**SP_1025 (Nucleoid-associated bacterial family protein), Streptococcus pneumoniae**

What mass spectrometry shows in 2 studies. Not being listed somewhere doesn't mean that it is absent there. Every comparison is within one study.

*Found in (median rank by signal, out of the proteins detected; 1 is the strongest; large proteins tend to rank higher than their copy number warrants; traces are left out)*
- cultured cells — #460 of 1100 (2 studies, 390 to 540)

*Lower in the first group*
- Streptococcus pneumoniae strain BHN100 cultured to exponential phase; in vivo-mimicking metal medium (IVM-CDM) vs standard CDM: 1.7× (n=3)
- Streptococcus pneumoniae strain BHN418 cultured to exponential phase; in vivo-mimicking metal medium (IVM-CDM) vs standard CDM: 1.6× (n=3)